Chrm3 – Muscarinic acetylcholine receptor M3 in Rattus norvegicus

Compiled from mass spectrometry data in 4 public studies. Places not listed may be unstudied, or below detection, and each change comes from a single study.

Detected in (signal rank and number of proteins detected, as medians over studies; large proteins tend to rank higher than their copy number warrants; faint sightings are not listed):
• lateral septum | rank 2600 of 3800 (1 study)
• frontal cortex | rank 4100 of 6700 (1 study)
• hippocampus | rank 5300 of 8500 (2 studies, 4900 to 5600)